**Tc00.1047053506925.20 (Uncharacterized protein) in Trypanosoma cruzi [Q4E4P7]**

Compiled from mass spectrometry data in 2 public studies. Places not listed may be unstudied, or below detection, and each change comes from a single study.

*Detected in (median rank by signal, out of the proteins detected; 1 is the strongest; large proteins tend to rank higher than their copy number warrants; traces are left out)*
- epimastigotes; no. 2000 of 7500 (1 study)
- trypomastigotes; no. 1900 of 3400 (1 study)

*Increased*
- Trypanosoma cruzi Sylvio X10 cell culture-derived trypomastigotes from infected H9-C2 cardiomyocyte cultures vs Trypanosoma cruzi Sylvio X10 epimastigotes from axenic culture; cell-derived trypomastigotes vs epimastigotes: 1.6× (n=4)